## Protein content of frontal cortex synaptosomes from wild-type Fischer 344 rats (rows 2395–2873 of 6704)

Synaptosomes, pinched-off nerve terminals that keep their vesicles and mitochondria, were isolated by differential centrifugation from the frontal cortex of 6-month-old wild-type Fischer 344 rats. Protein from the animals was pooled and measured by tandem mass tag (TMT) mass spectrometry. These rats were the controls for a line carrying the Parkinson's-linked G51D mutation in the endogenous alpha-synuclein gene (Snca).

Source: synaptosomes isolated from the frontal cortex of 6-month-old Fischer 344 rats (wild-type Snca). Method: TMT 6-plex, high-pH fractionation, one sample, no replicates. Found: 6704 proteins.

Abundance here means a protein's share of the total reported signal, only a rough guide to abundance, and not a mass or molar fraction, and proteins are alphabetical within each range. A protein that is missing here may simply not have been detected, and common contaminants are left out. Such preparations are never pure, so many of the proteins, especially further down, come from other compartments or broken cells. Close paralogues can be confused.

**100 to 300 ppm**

| gene | protein name |
| --- | --- |
| Bsg | Basigin |
| Edc4 | Enhancer of mRNA-decapping protein 4 |
| Enoph1 | Enolase-phosphatase E1 |
| LOC501282 |  |
| Mccc1 | Methylcrotonoyl-CoA carboxylase subunit alpha, mitochondrial |
| Naa50 | N-alpha-acetyltransferase 50 |
| Necab2 | N-terminal EF-hand calcium-binding protein 2 |
| Pak3 | Serine/threonine-protein kinase PAK 3 |
| Pcnx3 | Pecanex-like protein |
| Sh3glb2 | Endophilin-B2 |
| Tecpr2 | Tectonin beta-propeller repeat containing 2 |
| Tmed2 | Transmembrane emp24 domain-containing protein 2 |
| Wdfy1 | WD repeat and FYVE domain-containing protein 1 |

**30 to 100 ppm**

| gene | description |
| --- | --- |
| A0A0G2K9K5 |  |
| Aass | Alpha-aminoadipic semialdehyde synthase, mitochondrial |
| Abca3 | Phospholipid-transporting ATPase ABCA3 |
| Abcc8 | ATP-binding cassette sub-family C member 8 |
| Abcd2 | ATP-binding cassette sub-family D member 2 |
| Abhd17b | Alpha/beta hydrolase domain-containing protein 17B |
| Abl2 | Non-specific protein-tyrosine kinase |
| Abraxas2 | Abraxas 2, BRISC complex subunit |
| Acad8 | Acyl-CoA dehydrogenase family, member 8 |
| Acadsb | Short/branched chain specific acyl-CoA dehydrogenase, mitochondrial |
| Acap2 | Arf-GAP with coiled-coil, ANK repeat and PH domain-containing protein 2 |
| Acap3 | Arf-GAP with coiled-coil, ANK repeat and PH domain-containing protein |
| Acot11 | Acyl-coenzyme A thioesterase 11 |
| Acp6 | Acid phosphatase 6, lysophosphatidic |
| Acy1a | Aminoacylase-1A |
| Adam10 | Disintegrin and metalloproteinase domain-containing protein 10 |
| Adcy8 | Adenylate cyclase type 8 |
| Adgrb2 | Adhesion G protein-coupled receptor B2 |
| Adpgk | ADP-dependent glucokinase |
| Ago2 | Protein argonaute-2 |
| Agrn | Agrin |
| Ahcyl2 | Adenosylhomocysteinase |
| Ahsg | Alpha-2-HS-glycoprotein |
| Akt3 | RAC-gamma serine/threonine-protein kinase |
| Ankmy2 | Ankyrin repeat and MYND domain containing 2 |
| Ap3m1 | AP-3 complex subunit mu-1 |
| Ap3s2 | Adaptor related protein complex 3 subunit sigma 2 |
| Apex1 | DNA repair nuclease/redox regulator APEX1 |
| Aplp2 | Amyloid beta precursor like protein 2 |
| Arap2 | Arf-GAP with Rho-GAP domain, ANK repeat and PH domain-containing protein 2 |
| Arf5 | ADP-ribosylation factor 5 |
| Arfrp1 | ADP-ribosylation factor-related protein 1 |
| Arl1 | ADP-ribosylation factor-like protein 1 |
| Arl15 | ADP-ribosylation factor-like protein 15 |
| Arl6ip5 | PRA1 family protein 3 |
| Arl8a | ADP-ribosylation factor like GTPase 8A |
| Arpc1b | Actin-related protein 2/3 complex subunit 1B |
| Aspscr1 | Tether containing UBX domain for GLUT4 |
| Atg5 | Autophagy protein 5 |
| Atg9a | Autophagy-related protein 9A |
| Atp5f1d | ATP synthase F(1) complex subunit delta, mitochondrial |
| Atp6ap1 | V-type proton ATPase subunit S1 |
| Atp6ap2 | Renin receptor |
| Atpaf1 | ATP synthase mitochondrial F1 complex assembly factor 1 |
| Atrnl1 | Attractin like 1 |
| Avl9 | AVL9 cell migration associated |
| Bag5 | BAG family molecular chaperone regulator 5 |
| Bcar1 | Breast cancer anti-estrogen resistance protein 1 |
| Bcas3 | BCAS3 microtubule associated cell migration factor |
| Bltp2 | Ribosomal protein S6 kinase related |
| Bltp3a | Bridge-like lipid transfer protein family member 3A |
| Bpgm | Phosphoglycerate mutase |
| Bphl | Biphenyl hydrolase-like (Serine hydrolase) |
| Bpnt2 | Golgi-resident adenosine 3',5'-bisphosphate 3'-phosphatase |
| Brinp2 | BMP/retinoic acid-inducible neural-specific protein 2 |
| C1ql3 | Adiponectin j |
| Ca1 | Carbonic anhydrase 1 |
| Cacng8 | Voltage-dependent calcium channel gamma-8 subunit |
| Camk1 | Calcium/calmodulin-dependent protein kinase type 1 |
| Capza1 | F-actin-capping protein subunit alpha-1 |
| Carmil1 | Capping protein regulator and myosin 1 linker 1 |
| Ccar2 | Cell cycle and apoptosis regulator 2 |
| Ccdc22 | Coiled-coil domain-containing protein 22 |
| Ccdc47 | PAT complex subunit CCDC47 |
| Ccny | Cyclin Y |
| Cd59 | CD59 glycoprotein |
| Cdc16 | CDC16 cell division cycle 16 homolog (S. cerevisiae) |
| Cdk16 | Cyclin-dependent kinase 16 |
| Cds2 | Phosphatidate cytidylyltransferase 2 |
| Cert1 | Ceramide transfer protein |
| Chn1 | N-chimaerin |
| Clybl | Citramalyl-CoA lyase, mitochondrial |
| Cmip | C-Maf-inducing protein |
| Cnot3 | CCR4-NOT transcription complex, subunit 3 |
| Cnpy3 | Protein canopy homolog 3 |
| Cnr1 | Cannabinoid receptor 1 |
| Cntnap4 | Contactin associated protein family member 4 |
| Cog2 | Conserved oligomeric Golgi complex subunit 2 |
| Cog7 | Conserved oligomeric Golgi complex subunit 7 |
| Cops3 | COP9 signalosome complex subunit 3 |
| Coq6 | Ubiquinone biosynthesis monooxygenase COQ6, mitochondrial |
| Coq9 | Ubiquinone biosynthesis protein COQ9, mitochondrial |
| Cox6a1 | Cytochrome c oxidase subunit 6A1, mitochondrial |
| Cox7b | Cytochrome c oxidase subunit 7B, mitochondrial |
| Cplx3 | Complexin 3 |
| Cpq | Carboxypeptidase Q |
| Crtac1 | Cartilage acidic protein 1 |
| Csk | Tyrosine-protein kinase CSK |
| Csnk1a1 | Casein kinase I isoform alpha |
| Ctsz | Cathepsin Z |
| Cyth1 | Cytohesin-1 |
| Dcun1d1 | DCN1-like protein |
| Dcx | Neuronal migration protein doublecortin |
| Ddah2 | Putative hydrolase DDAH2 |
| Ddo | D-aspartate oxidase |
| Ddx17 | RNA helicase |
| Dgkd | Diacylglycerol kinase |
| Dgki | Diacylglycerol kinase iota |
| Dguok | Deoxyguanosine kinase |
| Dhx9 | RNA helicase |
| Dnajb12 | DnaJ (Hsp40) homolog, subfamily B, member 12 |
| Dnajc16 | DnaJ homolog subfamily C member 16 |
| Dnajc7 | DnaJ homolog subfamily C member 7 |
| Doc2a | Double C2-like domain-containing protein alpha |
| Dock1 |  |
| Dpp8 |  |
| Dsp | Desmoplakin |
| Dusp3 | Dual specificity protein phosphatase |
| Dyrk1a | Dual specificity tyrosine-phosphorylation-regulated kinase 1A |
| Eci1 | Enoyl-CoA delta isomerase 1, mitochondrial |
| Eef1e1 |  |
| Eefsec | Eukaryotic elongation factor, selenocysteine-tRNA-specific |
| Efnb2 |  |
| Ehd4 | EH-domain containing 4 |
| Eif2ak2 | Interferon-induced, double-stranded RNA-activated protein kinase |
| Eif2b3 | Translation initiation factor eIF2B subunit gamma |
| Eif3c | Eukaryotic translation initiation factor 3 subunit C |
| Eif3h | Eukaryotic translation initiation factor 3 subunit H |
| Eif3j | Eukaryotic translation initiation factor 3 subunit J |
| Elfn1 | Extracellular leucine-rich repeat and fibronectin type III domain containing 1 |
| Epb41 | Protein 4.1 |
| Epg5 | Ectopic P-granules 5 autophagy tethering factor |
| Erc1 | ELKS/Rab6-interacting/CAST family member 1 |
| Erlin1 | Erlin-1 |
| Evl | Ena/VASP-like protein |
| Fam120a | Family with sequence similarity 120 member A |
| Fam120b | Constitutive coactivator of peroxisome proliferator-activated receptor gamma |
| Fam162a | Protein FAM162A |
| Fam171a2 | Family with sequence similarity 171, member A2 |
| Fam210a | Protein FAM210A |
| Fastkd2 | FAST kinase domain-containing protein 2, mitochondrial |
| Fbxo2 | Neural F box protein NFB42 |
| Fcho2 | F-BAR domain only protein 2 |
| Fgb | Fibrinogen beta chain |
| Fibp | Fibp protein |
| Fkbp1a | Peptidyl-prolyl cis-trans isomerase FKBP1A |
| Fkbp5 |  |
| Fmn1 | Formin 1 |
| Fmn2 | Formin 2 |
| Fn1 | Fibronectin |
| Fnta | Protein farnesyltransferase/geranylgeranyltransferase type-1 subunit alpha |
| Frmpd4 | FERM and PDZ domain containing 4 |
| Fundc2 | FUN14 domain-containing protein 2 |
| Fxn | Frataxin, mitochondrial |
| Fyn | Tyrosine-protein kinase Fyn |
| Gaa | Lysosomal alpha-glucosidase |
| Gabra5 | Gamma-aminobutyric acid receptor subunit alpha-5 |
| Gatd1 | Glutamine amidotransferase-like class 1 domain-containing protein 1 |
| Gbf1 | Golgi brefeldin A resistant guanine nucleotide exchange factor 1 |
| Gdap1l1 | Ganglioside-induced differentiation-associated protein 1-like 1 |
| Gdpd5 | Glycerophosphodiester phosphodiesterase domain containing 5 |
| Ghdc | GH3 domain containing |
| Ghitm | Growth hormone-inducible transmembrane protein |
| Glrx3 | Glutaredoxin-3 |
| Gnpda2 | Glucosamine-6-phosphate isomerase |
| Golga5 | Golgin subfamily A member 5 |
| Golga7b | Golgin A7 family, member B |
| Golm2 | Protein GOLM2 |
| Gpcpd1 | Glycerophosphocholine phosphodiesterase GPCPD1 |
| Gpt | Alanine aminotransferase 1 |
| Gpt2 | alanine transaminase |
| Grhpr | Glyoxylate reductase/hydroxypyruvate reductase |
| Grik3 | Glutamate receptor ionotropic, kainate 3 |
| Grk6 | G protein-coupled receptor kinase 6 |
| Gsta6 | Glutathione S-transferase A6 |
| Gstt3 |  |
| Gys1 | Glycogen [starch] synthase, muscle |
| H2ac18 | Histone H2A type 2-A |
| Hap1 | Huntingtin-associated protein 1 |
| Hbb-b1 | Beta-glo |
| Hcn1 | Potassium/sodium hyperpolarization-activated cyclic nucleotide-gated channel 1 |
| Hdgfl3 | Hepatoma-derived growth factor-related protein 3 |
| Hdhd2 | Haloacid dehalogenase-like hydrolase domain-containing protein 2 |
| Hdhd5 | Haloacid dehalogenase like hydrolase domain containing 5 |
| Hectd3 | E3 ubiquitin-protein ligase HECTD3 |
| Hecw2 | HECT-type E3 ubiquitin transferase |
| Hmgcs2 | Hydroxymethylglutaryl-CoA synthase, mitochondrial |
| Hnrnpc | Heterogeneous nuclear ribonucleoprotein C |
| Hnrnpf | Heterogeneous nuclear ribonucleoprotein F |
| Hnrnpr | Heterogeneous nuclear ribonucleoprotein Q |
| Hook3 |  |
| Htatip2 | Protein HTATIP2 |
| Htra2 | Serine protease HTRA2, mitochondrial |
| Idi1 | Isopentenyl-diphosphate Delta-isomerase 1 |
| Ift122 | Intraflagellar transport protein 122 homolog |
| Igh-1a | Ig gamma-2B chain C region |
| Ighm | Immunoglobulin heavy constant epsilon |
| Igsf3 | Immunoglobulin superfamily member 3 |
| Igsf9b | Protein turtle homolog B |
| Ilf3 | Interleukin enhancer-binding factor 3 |
| Ilvbl | 2-hydroxyacyl-CoA lyase 2 |
| Inppl1 | Phosphatidylinositol 3,4,5-trisphosphate 5-phosphatase 2 |
| Ipo4 | Importin 4 |
| Iqgap1 | Iqgap1 protein |
| Irgq |  |
| Isca2 | Iron-sulfur cluster assembly 2 |
| Itfg1 | T-cell immunomodulatory protein |
| Itgb2 | Integrin beta |
| Itm2b | Integral membrane protein 2B |
| Jak2 | Tyrosine-protein kinase JAK2 |
| Jakmip3 | Janus kinase and microtubule interacting protein 3 |
| Jam3 | Junctional adhesion molecule C |
| Kbtbd3 | Kelch repeat and BTB domain containing 3 |
| Kcnb2 | Potassium voltage-gated channel subfamily B member 2 |
| Kcnc3 | Voltage-gated potassium channel KCNC3 |
| Kcnd2 | A-type voltage-gated potassium channel KCND2 |
| Kcnh7 | Voltage-gated inwardly rectifying potassium channel KCNH7 |
| Kcnip4 | Kv channel-interacting protein 4 |
| Kcnj10 | ATP-sensitive inward rectifier potassium channel 10 |
| Khsrp | Far upstream element-binding protein 2 |
| Kifbp | KIF-binding protein |
| Kndc1 | Kinase non-catalytic C-lobe domain-containing protein 1 |
| Kng1l1 | T-kininogen 2 |
| L2hgdh | L-2-hydroxyglutarate dehydrogenase, mitochondrial |
| Larp1 | La ribonucleoprotein 1, translational regulator |
| Lipt1 | Lipoyl amidotransferase LIPT1, mitochondrial |
| Lman2 | Lman2 protein |
| Lnpep | Leucyl-cystinyl aminopeptidase |
| Lrrc8d | Volume-regulated anion channel subunit LRRC8D |
| Lsm6 | U6 snRNA-associated Sm-like protein LSm6 |
| Lss | Lanosterol synthase |
| Ltn1 | E3 ubiquitin-protein ligase listerin |
| Lysmd1 | LysM and putative peptidoglycan-binding domain-containing protein 1 |
| Lyst | Lysosomal-trafficking regulator |
| Lzts3 | Leucine zipper putative tumor suppressor 3 |
| Maip1 | m-AAA protease-interacting protein 1, mitochondrial |
| Manba | Beta-mannosidase |
| Map2k2 | Dual specificity mitogen-activated protein kinase kinase 2 |
| Map2k6 | mitogen-activated protein kinase kinase |
| Map4k5 | Mitogen-activated protein kinase kinase kinase kinase |
| Mapk8 | Stress-activated protein kinase JNK |
| Matk | Megakaryocyte-associated tyrosine-protein kinase |
| Mcam | Cell surface glycoprotein MUC18 |
| Mcts1 | Malignant T-cell-amplified sequence 1 |
| Mfge8 | Lactadherin |
| Mipep | Mitochondrial intermediate peptidase |
| Mlc1 | Modulator of VRAC current 1 |
| Mlip | Muscular LMNA-interacting protein |
| Mpdz | Multiple PDZ domain protein |
| Mpp1 | 55 kDa erythrocyte membrane protein |
| Mrc1 | Macrophage mannose receptor 1 |
| Mri1 | Methylthioribose-1-phosphate isomerase |
| Mrpl16 | Large ribosomal subunit protein uL16m |
| Mrpl30 | Large ribosomal subunit protein uL30m |
| Mrpl9 | Large ribosomal subunit protein bL9m |
| Mrps23 | Small ribosomal subunit protein mS23 |
| Mrps34 | SplA/ryanodine receptor domain and SOCS box containing 3 |
| Msrb2 | Methionine-R-sulfoxide reductase B2, mitochondrial |
| Mt-atp8 | ATP synthase F(0) complex subunit 8 |
| Mt-nd4 | NADH-ubiquinone oxidoreductase chain 4 |
| Mtmr6 | Phosphatidylinositol-3,5-bisphosphate 3-phosphatase MTMR6 |
| Mul1 | Mitochondrial ubiquitin ligase activator of NFKB 1 |
| Mvk | Mevalonate kinase |
| Naa25 | N-alpha-acetyltransferase 25, NatB auxiliary subunit |
| Nadk2 | NAD kinase 2, mitochondrial |
| Ndufaf1 | Complex I intermediate-associated protein 30, mitochondrial |
| Ndufaf3 | NADH dehydrogenase [ubiquinone] 1 alpha subcomplex assembly factor 3 |
| Ndufb11 | NADH dehydrogenase [ubiquinone] 1 beta subcomplex subunit 11, mitochondrial |
| Ndufb7 | NADH dehydrogenase [ubiquinone] 1 beta subcomplex subunit 7 |
| Nenf | Neudesin |
| Neto1 | Neuropilin and tolloid-like protein 1 |
| Niban2 | Protein Niban 2 |
| Nme1 | Nucleoside diphosphate kinase A |
| Nqo1 | NAD(P)H dehydrogenase [quinone] 1 |
| Nqo2 | Ribosyldihydronicotinamide dehydrogenase [quinone] |
| Nrbp2 | Nuclear receptor-binding protein 2 |
| Ntrk3 | NT-3 growth factor receptor |
| Nubpl | Iron-sulfur cluster transfer protein NUBPL |
| Nudt3 | Diphosphoinositol polyphosphate phosphohydrolase 1 |
| Nup37 | Nucleoporin Nup37 |
| Nup98 | Nuclear pore complex protein Nup98-Nup96 |
| Ociad2 | OCIA domain containing 2 |
| Olfm2 | Noelin-2 |
| Oplah | 5-oxoprolinase |
| Osbpl11 | Oxysterol-binding protein |
| P0CI71 | Dyslexia-associated protein KIAA0319 homolog |
| Pabpc4 | Polyadenylate-binding protein |
| Pak2 | Serine/threonine-protein kinase PAK 2 |
| Pcdh7 | Protocadherin 7, isoform CRA_b |
| Pcm1 | Pericentriolar material 1 |
| Pcp4 | Calmodulin regulator protein PCP4 |
| Pcsk1 | Neuroendocrine convertase 1 |
| Pdcd10 | Programmed cell death protein 10 |
| Pdcd6 | Programmed cell death protein 6 |
| Pde10a | cAMP and cAMP-inhibited cGMP 3',5'-cyclic phosphodiesterase 10A |
| Peak1 | Inactive tyrosine-protein kinase PEAK1 |
| Pepd | Xaa-Pro dipeptidase |
| Pex11b | Peroxisomal biogenesis factor 11 beta |
| Pgls | 6-phosphogluconolactonase |
| Phldb1 | Pleckstrin homology-like domain, family B, member 1 |
| Phpt1 |  |
| Pin1 | Peptidyl-prolyl cis-trans isomerase |
| Pip4k2a | Phosphatidylinositol 5-phosphate 4-kinase type-2 alpha |
| Pir | Pirin |
| Pisd | Phosphatidylserine decarboxylase proenzyme, mitochondrial |
| Pla2g4e | Phospholipase A2 |
| Plcg1 | 1-phosphatidylinositol 4,5-bisphosphate phosphodiesterase gamma-1 |
| Plppr4 | Phospholipid phosphatase-related protein type 4 |
| Pmm2 | Phosphomannomutase |
| Polr2b | DNA-directed RNA polymerase |
| Ppm1e | Protein phosphatase 1E |
| Ppm1g | Protein phosphatase 1G |
| Ppm1k | Protein phosphatase Mn(2+)-dependent 1K |
| Ppp1r12b | Protein phosphatase 1 regulatory subunit |
| Ppp3cb | Serine/threonine-protein phosphatase 2B catalytic subunit beta isoform |
| Prdx4 | Peroxiredoxin-4 |
| Prkaa1 | 5'-AMP-activated protein kinase catalytic subunit alpha-1 |
| Prrc2a | Protein PRRC2A |
| Prrc2b | Proline-rich coiled-coil 2B |
| Psmb2 | Proteasome subunit beta type-2 |
| Psmb4 | Proteasome subunit beta type-4 |
| Psme1 | Proteasome activator complex subunit 1 |
| Pspc1 | Paraspeckle component 1 |
| Ptdss2 | Phosphatidylserine synthase 2 |
| Ptp4a2 | Protein tyrosine phosphatase type IVA 2 |
| Ptpmt1 | Phosphatidylglycerophosphatase and protein-tyrosine phosphatase 1 |
| Ptpn1 | Tyrosine-protein phosphatase non-receptor type 1 |
| Ptpre | Receptor-type tyrosine-protein phosphatase epsilon |
| Ptprf | Receptor-type tyrosine-protein phosphatase F |
| Ptprk | Protein-tyrosine-phosphatase |
| Puf60 | Poly(U)-binding-splicing factor PUF60 |
| Purg | Purine-rich element binding protein G |
| Pycr2 | Pyrroline-5-carboxylate reductase 2 |
| Pycr3 | Pyrroline-5-carboxylate reductase 3 |
| Pygl | Glycogen phosphorylase, liver form |
| Rab13 | Ras-related protein Rab-13 |
| Rab23 | Ras-related protein Rab-23 |
| Rab28 | Ras-related protein Rab-28 |
| Rab34 | Ras-related protein Rab-34 |
| Rab5a | Ras-related protein Rab-5A |
| Ralgapb | Ral GTPase-activating protein subunit beta |
| Ranbp3 | RAN binding protein 3 |
| Rars2 | Probable arginine--tRNA ligase, mitochondrial |
| Rbbp9 | Serine hydrolase RBBP9 |
| Rbm14 | RNA-binding protein 14 |
| Rbsn | Rabenosyn, RAB effector |
| Rcan1 | Calcipressin-1 |
| Reep2 | Receptor expression-enhancing protein |
| Retsat | All-trans-retinol 13,14-reductase |
| RGD1563753 |  |
| Rgs17 | Regulator of G-protein signaling 17 |
| Rictor | RPTOR independent companion of MTOR, complex 2 |
| Rmdn3 | Regulator of microtubule dynamics protein 3 |
| Rmnd1 | Required for meiotic nuclear division 1 homolog |
| Rnf123 | E3 ubiquitin-protein ligase RNF123 |
| Rnh1 | Ribonuclease inhibitor |
| Ro60 | RNA-binding protein RO60 |
| Rock1 | Rho-associated protein kinase 1 |
| Rp2 | Protein XRP2 |
| Rpap3 | RNA polymerase II-associated protein 3 |
| Rpl32 | Large ribosomal subunit protein eL32 |
| Rplp2 | Large ribosomal subunit protein P2 |
| Rps15a | Small ribosomal subunit protein uS8 |
| Rps20 | Small ribosomal subunit protein uS10 |
| Rps23 | Small ribosomal subunit protein uS12 |
| Rps24 | Small ribosomal subunit protein eS24 |
| Rps27/Rps27l | Small ribosomal subunit protein eS27 |
| Rps6ka5 | non-specific serine/threonine protein kinase |
| Rps6kc1 | non-specific serine/threonine protein kinase |
| Rragc | Ras-related GTP-binding protein |
| Rras | Ras-related protein R-Ras |
| Rtn4ip1 |  |
| Rufy2 | RUN and FYVE domain containing 2 |
| Rusf1 | RUS family member 1 |
| Ruvbl1 | RuvB-like 1 |
| Samd9 | Sterile alpha motif domain containing 9 |
| Sardh | Sarcosine dehydrogenase, mitochondrial |
| Sbf2 | LOC691036 protein |
| Scrib | Protein scribble homolog |
| Scyl1 | N-terminal kinase-like protein |
| Scyl2 | SCY1-like protein 2 |
| Sdcbp | Syntenin-1 |
| Sec11c | Signal peptidase complex catalytic subunit SEC11C |
| Serbp1 | SERPINE1 mRNA-binding protein 1 |
| Serpina3k | Serine protease inhibitor A3K |
| Serpina3l | Serine protease inhibitor A3L |
| Serpinb9 |  |
| Sf3b3 | Splicing factor 3B subunit 3 |
| Sgpl1 | Sphingosine-1-phosphate lyase 1 |
| Sh3bgrl | SH3 domain-binding glutamic acid-rich-like protein |
| Sh3glb1 | Endophilin-B1 |
| Sirt3 | NAD-dependent protein deacetylase |
| Sirt5 | NAD-dependent protein deacylase sirtuin-5, mitochondrial |
| Slc13a5 | Na(+)/citrate cotransporter |
| Slc17a6 | Vesicular glutamate transporter 2 |
| Slc1a4 | Amino acid transporter |
| Slc24a2 | Sodium/potassium/calcium exchanger 2 |
| Slc25a19 | Mitochondrial thiamine pyrophosphate carrier |
| Slc25a25 | Mitochondrial adenyl nucleotide antiporter SLC25A25 |
| Slc25a42 | Mitochondrial coenzyme A transporter SLC25A42 |
| Slc7a8 | Large neutral amino acids transporter small subunit 2 |
| Slc9a6 | Sodium/hydrogen exchanger 6 |
| Smcr8 | SMCR8-C9orf72 complex subunit |
| Sms | Spermine synthase |
| Snrk | SNF-related serine/threonine-protein kinase |
| Sntb1 | Beta-1-syntrophin |
| Spast | Spastin |
| Spcs3 | Signal peptidase complex subunit 3 |
| Sqor | Sulfide:quinone oxidoreductase, mitochondrial |
| Srm | Spermidine synthase |
| Srp54 | Signal recognition particle subunit SRP54 |
| Ssb | Lupus La protein homolog |
| St8sia3 | GD3 alpha 2,8-sialyltransferase |
| Stat5b | Signal transducer and activator of transcription 5B |
| Stmn2 | Stathmin-2 |
| Ston2 | Stonin-2 |
| Stx16 | Syntaxin 16 |
| Stx6 | Syntaxin-6 |
| Supt5h | Transcription elongation factor SPT5 |
| Syn3 | Synapsin-3 |
| Syngr3 | Synaptogyrin 3 |
| Sypl1 |  |
| Syt5 | Synaptotagmin-5 |
| Taco1 | Translational activator of cytochrome c oxidase 1 |
| Taok2 | Serine/threonine-protein kinase TAO2 |
| Tbc1d9b | TBC1 domain family member 9B |
| Tcp11l1 | T-complex 11 like 1 |
| Tfg | RCG52996, isoform CRA_a |
| Tial1 | Nucleolysin TIAR |
| Tmed10 | Transmembrane emp24 domain-containing protein 10 |
| Tmed4 | Transmembrane p24 trafficking protein 4 |
| Tmed9 | Transmembrane emp24 domain-containing protein 9 |
| Tmem132b | Transmembrane protein 132B |
| Tmem177 | Transmembrane protein 177 |
| Tmem230 | Transmembrane protein 230 |
| Tmem33 | Transmembrane protein 33 |
| Tnpo1 | Transportin-1 |
| Tomm20 | Mitochondrial import receptor subunit TOM20 homolog |
| Tomm40l | Mitochondrial import receptor subunit TOM40B |
| Tpm4 | Tropomyosin alpha-4 chain |
| Tpp1 | Tripeptidyl-peptidase 1 |
| Trappc3 | Trafficking protein particle complex subunit 3 |
| Trip12 | E3 ubiquitin-protein ligase TRIP12 |
| Trmu | Mitochondrial tRNA-specific 2-thiouridylase 1 |
| Tsfm | Elongation factor Ts, mitochondrial |
| Tspan7 | Tetraspanin |
| Tsr2 | Pre-rRNA-processing protein TSR2 homolog |
| Ttc9 | Tetratricopeptide repeat domain 9 |
| Tubgcp3 | Tubulin gamma complex component 3 |
| Twf1 | Twinfilin-1 |
| Txndc12 | Thioredoxin domain-containing protein 12 |
| Txnrd3 | thioredoxin-disulfide reductase (NADPH) |
| Tyro3 | Tyrosine-protein kinase receptor TYRO3 |
| Uap1l1 | UDP-N-acetylhexosamine pyrophosphorylase-like protein 1 |
| Uba5 | Ubiquitin-like modifier-activating enzyme 5 |
| Ubr2 | E3 ubiquitin-protein ligase |
| Ufd1 | Ubiquitin recognition factor in ER-associated degradation protein 1 |
| Ugcg | Ceramide glucosyltransferase |
| Ulk1 | Serine/threonine-protein kinase |
| Unc5c | Netrin receptor UNC5C |
| Upf2 | UPF2, regulator of nonsense mediated mRNA decay |
| Upp1 | Uridine phosphorylase |
| Usp15 | Ubiquitin carboxyl-terminal hydrolase 15 |
| Usp19 | Ubiquitin carboxyl-terminal hydrolase 19 |
| Usp32 | Ubiquitin carboxyl-terminal hydrolase |
| Vps26a | Vacuolar protein sorting-associated protein 26A |
| Vps41 | Vacuolar protein sorting-associated protein 41 homolog |
| Wdr41 | WD repeat-containing protein 41 |
| Wdr91 | WD repeat-containing protein 91 |
| Wipf2 | WAS/WASL interacting protein family, member 2 |
| Wipf3 | WAS/WASL-interacting protein family member 3 |
| Yme1l1 | ATP-dependent zinc metalloprotease YME1L1 |
| Zc3h15 | Zinc finger CCCH domain-containing protein 15 |
| Zfyve1 | Zinc finger FYVE domain-containing protein 1 |
| Zmym3 | Zinc finger MYM-type containing 3 |
| Zyg11b | Zyg-11 family member B, cell cycle regulator |